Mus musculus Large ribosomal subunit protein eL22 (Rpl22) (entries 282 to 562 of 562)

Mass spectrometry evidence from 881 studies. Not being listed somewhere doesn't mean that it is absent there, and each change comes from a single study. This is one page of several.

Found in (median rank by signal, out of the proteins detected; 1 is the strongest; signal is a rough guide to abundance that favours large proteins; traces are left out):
cochlea  rank 610 of 1500 (1 study)
heart infarct border zone  rank 860 of 2900 (1 study)
forebrain  rank 1100 of 4700 (2 studies, 950 to 1200)
striatum  rank 1200 of 5100 (9 studies, middle half 820 to 1300)
blood basophils  rank 990 of 3700 (1 study)
ML-1 cells  rank 1400 of 7000 (1 study)
mixed forebrain culture  rank 950 of 3300 (1 study)
EpH4 cells  rank 700 of 1800 (1 study)
embryo head  rank 1400 of 7400 (1 study)
motor cortex  rank 760 of 2100 (1 study)
lens fiber cells  rank 800 of 2300 (1 study)
lung endothelial cells  rank 510 of 900 (1 study)
spinal cord stem cell cultures  rank 1200 of 4900 (1 study)
gastric epithelial cells  rank 1100 of 4400 (1 study)
intestinal smooth muscle  rank 540 of 960 (1 study)
astrocytes  rank 1500 of 6800 (2 studies, 1100 to 1800)
submandibular gland  rank 1100 of 3900 (1 study)
sperm  rank 1200 of 4200 (3 studies, 720 to 1500)
1-cell embryo  rank 810 of 2000 (2 studies, 800 to 820)
nucleus accumbens  rank 1100 of 3600 (2 studies)
skeletal muscle endothelial cells  rank 520 of 810 (1 study)
olfactory bulb  rank 1100 of 3600 (3 studies, 560 to 1700)
lung fibroblasts  rank 1600 of 7100 (1 study)
metaphase II oocytes  rank 760 of 1600 (1 study)
cornea  rank 550 of 880 (1 study)
colon epithelial cells  rank 1300 of 4700 (5 studies, 150 to 4000)
sublingual gland  rank 1200 of 3900 (1 study)
alveolar type 2 cells  rank 1200 of 3700 (1 study)
flexor digitorum brevis muscle  rank 780 of 1700 (1 study)
muscle satellite cells  rank 1000 of 2700 (1 study)
peripheral nerve  rank 1100 of 2900 (1 study)
ear dermis  rank 880 of 2000 (1 study)
cortico-hippocampal neurons  rank 1200 of 3800 (1 study)
MH22a cells  rank 1600 of 6300 (1 study)
spinal cord neural stem cells  rank 1500 of 5400 (1 study)
skin fibroblasts  rank 1500 of 5400 (1 study)
lung tumor  rank 1500 of 5000 (2 studies, 1300 to 1600)
cerebral microvessels  rank 1000 of 2300 (1 study)
liver endothelial cells  rank 1400 of 4100 (1 study)
cortex  rank 1100 of 2500 (3 studies, 680 to 1300)
back skin dermis  rank 940 of 1900 (1 study)
lung neutrophils  rank 1400 of 4000 (2 studies, 630 to 2100)
synovial fluid  rank 970 of 2000 (1 study)
cortical astrocytes  rank 1400 of 3900 (2 studies, 240 to 2500)
type II pneumocytes  rank 890 of 1600 (1 study)
hepatocellular carcinoma tumor  rank 740 of 1100 (1 study)
NSC-34 cells  rank 1800 of 6300 (1 study)
2-cell embryo  rank 980 of 1800 (2 studies, 700 to 1300)
B16 cells  rank 1700 of 5600 (1 study)
B16-F10 cells  rank 2000 of 7400 (1 study)
lymph node T cells  rank 1900 of 7000 (1 study)
N9 microglia  rank 1900 of 6300 (1 study)
diaphragm  rank 1900 of 6100 (1 study)
medial prefrontal cortex  rank 1200 of 2400 (1 study)
LLC cells  rank 1900 of 5500 (1 study)
cortical projection neurons  rank 980 of 1400 (1 study)
triceps brachii muscle  rank 1200 of 2000 (1 study)
corpus callosum  rank 2000 of 5100 (2 studies, 1600 to 2400)
colon epithelium (Mus musculus with Citrobacter rodentium)  rank 2300 of 6300 (1 study)
cerebrospinal fluid  rank 1300 of 2000 (2 studies, 1100 to 1500)
cultured hippocampal neurons  rank 2000 of 4400 (1 study)
muscle  rank 1800 of 3500 (2 studies, 1500 to 2100)
ventral tegmental area  rank 1800 of 3200 (1 study)
prefrontal cortex  rank 2600 of 5600 (4 studies, 1500 to 4200)
thalamus  rank 4100 of 8800 (1 study)
liver sinusoidal endothelial cells  rank 3600 of 6500 (1 study)

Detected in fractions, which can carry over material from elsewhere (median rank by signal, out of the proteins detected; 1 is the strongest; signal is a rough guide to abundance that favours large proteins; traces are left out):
stem cells, chromatin  rank 15 of 4300 (1 study)
mesothelial cells, membranes  rank 27 of 6000 (1 study)
frontal cortex, synaptosomes  rank 21 of 3000 (1 study)
mesothelial cells, cytosol  rank 30 of 4200 (1 study)
forebrain, ribosome-enriched fraction  rank 10 of 400 (1 study)
Neuro-2a cells, soluble fraction  rank 20 of 1300 (1 study)
C2C12 cells, nucleus  rank 49 of 5800 (1 study)
B16-F10 cells, protein aggregates  rank 31 of 1400 (1 study)
C2C12 cells, cytoplasm  rank 78 of 6900 (1 study)
pluripotent stem cells, chromatin  rank 79 of 5600 (1 study)
Neuro-2a cells, insoluble fraction  rank 30 of 800 (1 study)
bone marrow, cytoplasm  rank 110 of 7300 (1 study)
iKras PDAC cells, RNA-bound proteins (OOPS interface)  rank 63 of 2200 (1 study)
kidney, ribosomes  rank 32 of 310 (1 study)
leptotene/zygotene spermatocytes, chromatin  rank 74 of 1700 (1 study)
cancer-associated fibroblasts, culture medium  rank 110 of 3400 (1 study)
bone marrow, membranes  rank 170 of 8500 (1 study)
hepatic stellate cells, cytosol  rank 110 of 3100 (1 study)
small intestinal epithelial cells, cytosol  rank 140 of 4900 (1 study)
pachytene/diplotene/diakinesis spermatocytes, chromatin  rank 94 of 2000 (1 study)
embryonic stem cells, nucleus  rank 140 of 4200 (3 studies, 140 to 810)
bone marrow neutrophils, neutrophil extracellular traps  rank 150 of 4600 (1 study)
neocortex, polysomes  rank 99 of 2000 (1 study)
neocortex, 80S ribosomes  rank 110 of 2200 (1 study)
cortical neuron soma, soma  rank 170 of 5800 (1 study)
hepatic stellate cells, membranes  rank 150 of 3900 (1 study)
liver, ribosomes  rank 41 of 280 (1 study)
brown adipocytes, mitochondria  rank 140 of 3200 (1 study)
brain microvessels, microvascular fragments  rank 250 of 9100 (1 study)
GT1-7 cells, light organelle pellet  rank 160 of 3500 (1 study)
brain, ribosomes  rank 50 of 340 (1 study)
macrophages, ribosomes  rank 110 of 1400 (1 study)
small intestinal epithelial cells, membranes  rank 230 of 6400 (1 study)
pancreas, extracellular matrix-enriched fraction  rank 110 of 1200 (1 study)
induced regulatory T cells, cell surface  rank 160 of 2400 (1 study)
bone marrow neutrophils, neutrophil extracellular traps (Mus musculus with SFTS virus)  rank 210 of 4200 (1 study)
thymus, ribosomes  rank 50 of 230 (1 study)
embryonic stem cells, acid-extracted histones  rank 90 of 720 (2 studies, 72 to 110)
GT1-7 cells, mitochondria  rank 200 of 3400 (1 study)
J774 macrophages, light membranes  rank 190 of 3100 (1 study)
embryonic stem cells, chromatin  rank 210 of 3500 (4 studies, 57 to 500)
heart, decellularized extracellular matrix  rank 190 of 2600 (1 study)
splenic dendritic cells, intracellular compartment  rank 150 of 1500 (1 study)
tail tendon, high salt/SDS extract  rank 130 of 1100 (1 study)
E0771 LM2 cells, plasma membrane  rank 230 of 3300 (1 study)
RAW264.7 cells, exosomes  rank 110 of 790 (1 study)
embryonic stem cells, ribosome-associated proteins  rank 110 of 730 (1 study)
embryonic stem cells, cytosol  rank 260 of 3300 (1 study)
embryonic tissues, ribosomes  rank 110 of 570 (1 study)
liver, nuclear extract  rank 370 of 6500 (1 study)
liver, membranes  rank 290 of 3500 (1 study)
splenic dendritic cells, plasma membrane  rank 200 of 1400 (1 study)
embryonic stem cells, mitotic chromosomes  rank 300 of 3100 (1 study)
brain, RNA-bound proteins (XRNAX)  rank 140 of 670 (1 study)
cerebral cortex, cytosol  rank 530 of 8200 (1 study)
gonadal white adipocytes, culture medium  rank 520 of 6900 (1 study)
embryonic stem cells, ribosome pellet  rank 170 of 730 (1 study)
hippocampus, cytosol  rank 580 of 7800 (1 study)
skeletal muscle, soluble fraction  rank 370 of 3100 (1 study)
RAW264.7 cells, phagosomes  rank 400 of 2800 (1 study)
liver, cytoplasm  rank 630 of 6600 (1 study)
liver, nucleus  rank 420 of 2800 (1 study)
inferior colliculus, synaptosome-enriched P2 fraction  rank 540 of 4700 (1 study)
liver, mitochondria  rank 390 of 2300 (4 studies, 180 to 520)
embryonic fibroblasts, membranes  rank 500 of 3700 (1 study)
tail tendon, soluble fraction  rank 430 of 2600 (1 study)
cytotoxic T cells, culture medium  rank 300 of 1000 (1 study)
dental epithelium, nucleus  rank 420 of 2000 (1 study)
heart, mitochondria  rank 430 of 2000 (2 studies, 280 to 580)
bone marrow-derived dendritic cells, phagosomes  rank 450 of 2300 (1 study)
cortical cultures, culture medium  rank 480 of 2500 (1 study)
liver, extracellular vesicles  rank 360 of 1400 (1 study)
testis, 80S ribosomes  rank 360 of 1400 (1 study)
hippocampus, soluble fraction  rank 380 of 1500 (1 study)
retina photoreceptor segments, photoreceptor segments  rank 550 of 3000 (1 study)
kidney, nuclear extract  rank 870 of 7200 (1 study)
T-cell blasts, exosomes  rank 610 of 3500 (1 study)
cortical neurons, membranes  rank 460 of 1900 (1 study)
blood plasma, extracellular vesicles  rank 430 of 1700 (2 studies, 350 to 510)
primary hepatocytes, culture medium  rank 570 of 2900 (1 study)
cortical cultures, culture medium (Mus musculus with Human alphaherpesvirus 1)  rank 560 of 2600 (1 study)
heart left ventricle, soluble fraction  rank 690 of 3800 (1 study)
embryonic fibroblasts, cytoplasm  rank 500 of 2000 (1 study)
pancreas, soluble fraction  rank 720 of 4000 (1 study)
brain, nucleus  rank 640 of 3100 (1 study)
hippocampus, synaptosomes  rank 660 of 3100 (3 studies, 230 to 1100)
brain, pericentric heterochromatin  rank 660 of 2800 (1 study)
embryonic stem cells, nuclear extract  rank 710 of 3200 (2 studies, 460 to 970)
intestinal organoids, mitochondria  rank 660 of 2700 (1 study)
hippocampus, P2 membrane fraction  rank 700 of 2900 (1 study)
epiblast stem cells, chromatin  rank 830 of 4000 (1 study)
retina, membranes  rank 870 of 4200 (1 study)
MH-S cells, extracellular vesicles  rank 900 of 4300 (1 study)
iKras PDAC cells, OOPS organic phase  rank 710 of 2600 (1 study)
striatum, synaptic membranes  rank 770 of 3000 (1 study)
retina outer nuclear layer, outer nuclear layer  rank 800 of 3200 (1 study)
cerebral cortex, synaptosomes  rank 1300 of 8100 (1 study)
T-cell blasts, T-cell immunological synaptosomes  rank 910 of 3300 (1 study)
heart, membranes  rank 1000 of 3800 (2 studies, 600 to 1400)
liver, post-nuclear supernatant  rank 1000 of 3800 (1 study)
early differentiated embryonic stem cells, chromatin  rank 1200 of 4200 (1 study)
lung, nuclear extract  rank 1700 of 7400 (1 study)

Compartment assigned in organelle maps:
ribosome  kidney, liver, tibialis anterior muscle

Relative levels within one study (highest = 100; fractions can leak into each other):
blastocyst 100, morula 49, germinal vesicle oocytes 13, 2-cell embryo 10, down to 1-cell embryo 8
liver 100, kidney 64, brain 43
thymus 100, spleen 58, lung 26, kidney 12
blastocyst 100, morula 49, 8-cell embryo 29, MII oocytes 20, down to late 2-cell embryo 15
liver 100, kidney 58, brain 31
liver 100, bone marrow 88, spleen 68, large intestine 49, down to skeletal muscle 18
dorsal root ganglion 100, paw skin 99, dorsal spinal cord 27, sciatic nerve 26
fractions of neural stem cells: cytosol 100, whole 55, nucleus 30
fractions of 4T1 cells: 2800 g pellet 100, large extracellular vesicles 49, small extracellular vesicles 26, blebbisomes 17, down to motile vesicles 3

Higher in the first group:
8-cell embryo vs 4-cell embryo — mouse oocytes and preimplantation embryos — 1.8× (n=3)
high-fat diet vs normal chow diet — aorta arch of adult male Ldlr-/- mice — 1.5× (n=5)
angiotensin II infusion vs saline — aorta segments of adult male Apoe-/- mice — 1.5× (n=48)
angiotensin II infusion vs saline — aorta segments of adult male Ldlr-/- mice — 1.9× (n=48)
high-fat diet vs regular chow diet, 6 months — aorta of Ldlr-deficient mice — 5.2× (n=4)
LPS + IL-4 stimulation vs naive — primary B cells from mouse lymph nodes, activated in culture — 1.7× (n=3)
activated vs naive — primary B cells from mouse lymph nodes — 2.7× (n=3)
LPS and IL-4 (24 h) vs naive — CD19+ B cells sorted from lymph nodes of adult C57BL/6 mice — 2.2× (n=3)
anti-CD40 + IL-4 (40 h) vs naive — B cells purified from lymph nodes of adult C57BL/6 mice — 1.7× (n=3)
anti-IgM (40 h) vs naive — B cells purified from lymph nodes of adult C57BL/6 mice — 1.8× (n=3)
anti-IgM + anti-CD40 (40 h) vs naive — B cells purified from lymph nodes of adult C57BL/6 mice — 1.8× (n=3)
anti-IgM + anti-CD40 + IL-4 (40 h) vs naive — B cells purified from lymph nodes of adult C57BL/6 mice — 2× (n=3)
anti-IgM + IL-4 (40 h) vs naive — B cells purified from lymph nodes of adult C57BL/6 mice — 1.8× (n=3)
blastocyst vs full-grown oocyte — blastocysts from C57BL/6J female x PWK/PhJ male mice, cultured in vitro from 8-cell embryos vs full-grown oocytes of C57BL/6J female mice — 3.9× (n=2)
mTOR inhibitor (2 days) vs normal E4.5 — single pre-implantation mouse embryos — 1.9× (n=5)
NAE1 knockout vs wild type — activated CD8+ T cells from mice — 1.5× (n=4)
treated vs untreated — distal colon of mice — 2.1× (n=8)
RAPIDASH eluate vs sucrose cushion pellet — ribosome-associated proteins enriched by RAPIDASH from mouse E14 embryonic stem cells vs ribosome-containing sucrose cushion pellet from mouse E14 embryonic stem cells — 2× (n=3)
72 h vs 0 h — mouse embryonic stem cell-derived gastruloids — 1.7× (n=3)
Pam3CSK4 (100 ng/mL, 6 h) vs untreated — immortalized bone-marrow-derived macrophages from mice — 1.9× (n=3)
extracellular Kdo2-lipid A (1 ng/mL, 24 h) vs untreated — immortalized bone-marrow-derived macrophages from mice — 1.6× (n=3)
transfected Kdo2-lipid A (1 ng/mL, 24 h) vs untreated — immortalized bone-marrow-derived macrophages from mice — 1.6× (n=3)
Pam3CSK4 priming then transfected Kdo2-lipid A vs untreated — immortalized bone-marrow-derived macrophages from mice — 1.9× (n=3)
Pam3CSK4 priming then transfected lipid IVa vs untreated — immortalized bone-marrow-derived macrophages from mice — 1.8× (n=3)
Coxiella burnetii infection vs uninfected — extracellular vesicles from J774 mouse macrophage cultures — 2.4×
IgE and IL-4 vs untreated — cultured primary mouse mast cells — 1.6× (n=4)
IgE and IL-33 vs untreated — cultured primary mouse mast cells — 1.8× (n=4)
IL-4 and IL-33 vs untreated — cultured primary mouse mast cells — 2.1× (n=4)
IgE, IL-4 and IL-33 vs untreated — cultured primary mouse mast cells — 1.9× (n=4)
4F mini-oocytes (day 21) vs in vivo fully grown oocytes — oocyte-like cells (mini-oocytes) induced in culture from mouse embryonic stem cells vs fully grown oocytes collected from ovaries of mice — 2.2× (n=3)
8F mini-oocytes (day 21) vs in vivo fully grown oocytes — oocyte-like cells (mini-oocytes) induced in culture from mouse embryonic stem cells vs fully grown oocytes collected from ovaries of mice — 1.7× (n=3)
morula vs 8-cell embryo — mouse oocytes and pre-implantation embryos, zona pellucida removed — quantified only in Morula (n=2)
morula vs 8-cell embryo — mouse oocytes and preimplantation embryos — 1.6× (n=3)
24 h activation with anti-CD3/CD28 vs resting, young mice — naive CD4+ T cells purified from spleens of mice — 1.6× (n=3)
valinomycin vs vehicle — mouse NIH-3T3 fibroblasts — 1.7× (n=3)
24 h 2D culture of primary hepatocytes vs whole liver — primary hepatocytes isolated from liver of adult male C57BL/6NTac mice and 2D-cultured vs liver of adult male C57BL/6NTac mice — 3.1× (n=8)
treated vs untreated — proximal colon of mice — 1.7× (n=8)
DMXAA (4 h) vs DMSO — serum-free conditioned medium of mouse RAW264.7 macrophage cells — 2.9× (n=3)
Pkp2 conditional knockout vs control — right ventricle of mice — 1.6× (n=5)
activated (CD11a-positive) vs control (CD11a-negative) CD4+ T cells, in wild-type mice — flow-sorted splenic CD4+ T cells from Plasmodium chabaudi-infected mice at day 6 of infection — 1.6× (n=3)
activated (CD11a-positive) vs control (CD11a-negative) CD4+ T cells, in P2rx7 knockout mice — flow-sorted splenic CD4+ T cells from Plasmodium chabaudi-infected mice at day 6 of infection — 1.7× (n=3)
smooth muscle-specific LRP1 knockout vs wild type — superior mesenteric artery of 14-week-old mice — 2× (n=4)
corneal abrasion (18 h) vs basal, in Pax6+/+ mice — tears of adult female mice — 1.5× (n=5)

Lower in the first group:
low-quality vs standard-quality feeder layer, medium at 6 h — conditioned medium of lethally irradiated mouse 3T3-J2 fibroblast feeder cells — 3.7× (n=3)
low-quality vs standard-quality feeder layer, medium at 16 h — conditioned medium of lethally irradiated mouse 3T3-J2 fibroblast feeder cells — 2.4× (n=3)
4 weeks vs 1 week of age — brain of C57BL/6J mice — 1.7× (n=9)
12 weeks high-fat diet vs chow diet, in wild type — brown adipose tissue of mice — 1.3× (n=4)
2i + LIF medium vs serum + LIF medium — chromatin purified by SPACE from 46C mouse embryonic stem cells — 1.6× (n=2)
Polrmt knockout vs control — Percoll-purified mitochondria from hearts of mice — 1.7× (n=9)
day 4 neutrophils vs day 0 progenitors, control cells — neutrophils differentiated from mouse Hoxb8 cells for 4 days vs mouse Hoxb8 cell-derived progenitors, before differentiation — 1.7× (n=3)
hepatocyte-specific Atg7 knockout vs control — cytoplasmic fraction of livers from 3-month-old C57BL/6 mice — 1.6×
32 °C vs 37 °C, both in 350 mOsm/l medium — quiescent primary lung fibroblasts from mice, grown to confluence in culture — 1.4× (n=2)
lorlatinib vs DMSO — mouse lung tumor-derived cells expressing Eml4-Alk variant 3 — 1.7× (n=4)
day 21 vs day 7 of osteogenic differentiation — matrix vesicles isolated from extracellular matrix of MC3T3-E1 mouse osteoblast cultures — 1.9× (n=3)
Maea conditional knockout (Vav1-Cre) vs wild type — sorted blood reticulocytes of mice — 1.3× (n=2)
p300/CBP double knockout (day 5) vs wild type — tibialis anterior skeletal muscle of adult mice — 1.5× (n=3)
old vs young — back skin of mice — 1.4× (n=4)

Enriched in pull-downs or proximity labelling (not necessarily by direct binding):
Regnase-3 pull-down vs rat IgG isotype control — anti-Regnase-3 immunoprecipitates from mouse bone marrow-derived mast cells — quantified only in Regnase-3 IP (n=3)
UV cross-linked vs non-cross-linked, wild type — RNA-bound peptides from brain cells of 12-week-old wild-type and R6/2 Huntington's disease model mice — 48× (n=5)
UV cross-linked vs non-cross-linked, R6/2 model — RNA-bound peptides from brain cells of 12-week-old wild-type and R6/2 Huntington's disease model mice — 64× (n=5)
doxycycline-induced V2 complementation vs no doxycycline — BiCAP GFP-trap pull-downs of FAM134B1-Venus fragment complexes from C2C12 myotubes — 2.5× (n=4)
FAM134B1/FAM134B2 complex pull-down vs uninduced control — BiCAP GFP-trap pull-downs of FAM134B1-Venus fragment complexes from C2C12 myotubes — 2.5× (n=4)
GFP-Eps8 pull-down vs GFP alone, both treated with 50 µM CK-666 for 1 h — anti-GFP pull-downs from mouse CAD cells — quantified only in Eps8 CK-666 (n=5)
TBK1 pull-down vs GFP alone — affinity pull-downs from cultured mouse cells — 2× (n=8)
BirA*-Roquin-1 pull-down vs BirA* alone — streptavidin pull-downs of BirA*-fusion proximity labeling in mouse embryonic fibroblasts (MEFs) — 6.9× (n=4)
Klf2 pull-down vs control pull-down — nuclear extracts of mouse embryonic stem cells incubated with beads — 3.7× (n=2, technical repeats)
FLAG-Eif4a2 isoform 1 pull-down vs empty FLAG vector — anti-FLAG pull-downs from Eif4a2-knockout mouse embryonic stem cells — 2.9× (n=3)
EED pull-down vs control IgG — co-immunoprecipitations from wild-type mouse embryonic stem cells — 3.3× (n=3)
HA ribosome pull-down vs control without HA, sham surgery — TRAP eluates from hearts of RiboTag mice — 57× (n=4)
HA ribosome pull-down vs control without HA, after transverse aortic constriction — TRAP eluates from hearts of RiboTag mice — 97× (n=4)
GFP-N-WASP pull-down vs GFP alone, both unstimulated for 15 min — GFP-Trap pull-downs from N-WASP CRISPR knockout mouse KPC pancreatic cancer cells stably expressing GFP or GFP-N-WASP — 2.3× (n=3)
GFP-N-WASP pull-down vs GFP alone, both stimulated with LPA for 15 min — GFP-Trap pull-downs from N-WASP CRISPR knockout mouse KPC pancreatic cancer cells stably expressing GFP or GFP-N-WASP — 2.1× (n=3)
GST-Zfp697 pull-down vs GST alone — GST pull-downs from nuclear extracts of livers of adult male C57BL/6N mice — 8.2× (n=3)
double-stranded ISD vs single-stranded ISD DNA — nucleic acid affinity pull-downs from lysates of mouse RAW 264.7 macrophages — 2.8× (n=4)
RNA:ISD hybrid vs single-stranded ISD DNA — nucleic acid affinity pull-downs from lysates of mouse RAW 264.7 macrophages — 4.2× (n=4)

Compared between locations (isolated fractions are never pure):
MoVes vs small EVs — extracellular vesicles from mouse 4T1 breast cancer cells — 9.2× lower (n=3)
MoVes vs large EVs — extracellular vesicles from mouse 4T1 breast cancer cells — 21× lower (n=3)
brain capillary fraction vs whole brain lysate — Mus musculus — 1.7× higher (n=4)
isolated brain endothelial cells vs full brain tissue — Mus musculus — 2.9× higher (n=4)
cerebellum vs hippocampus, males — Mus musculus synaptic membranes — 1.9× higher (n=4)
dorsal spinal cord vs dorsal root ganglia — Mus musculus — 3.6× lower (n=6)
kidney vs brain — Mus musculus — 1.5× higher (n=2)
kidney vs brain — Mus musculus — 1.8× higher (n=2)
kidney vs liver, ZT4 — Mus musculus nuclear extract — 2.6× lower (n=3)
kidney vs liver, ZT7 — Mus musculus nuclear extract — 2.3× lower (n=3)
kidney vs liver, ZT10 — Mus musculus nuclear extract — 2.2× lower (n=3)
left atrium vs left ventricle — heart tissue of mice — 1.6× lower (n=3)
liver vs kidney — Mus musculus — 1.4× higher (n=4)
liver vs brain — Mus musculus — 2.3× higher (n=2)
liver vs brain — Mus musculus — 3.2× higher (n=2)
lung vs kidney — Mus musculus — 1.9× higher (n=3)
lung vs liver — Mus musculus membranes — 1.6× lower (n=3)
lung vs liver, ZT7 — Mus musculus nuclear extract — 5.1× lower (n=3)
lung vs liver, ZT10 — Mus musculus nuclear extract — 4× lower (n=3)
nucleus vs whole cell input — mouse neural stem cells — 1.7× lower (n=4)
nucleus vs cytosol — mouse neural stem cells — 3.1× lower (n=4)
outer nuclear layer vs photoreceptor segments, in control mice — Mus musculus — 1.8× lower (n=6)
type IIb vs type I fibers — myosin-heavy-chain-immunolabeled, laser-microdissected skeletal muscle fibers from soleus and tibialis anterior of wild-type mice — 2.3× higher (n=15)
TIS vs parental cell lysate — Mus musculus T-cell blasts — 4× lower (n=3)
exosomes vs parental cell lysate — Mus musculus T-cell blasts — 11× lower (n=3)
TIS vs parental cell lysate — Mus musculus T-cell blasts — 10× lower (n=3)
exosomes vs parental cell lysate — Mus musculus T-cell blasts — 2.4× lower (n=3)
thymus vs spleen — Mus musculus — 1.5× higher (n=3)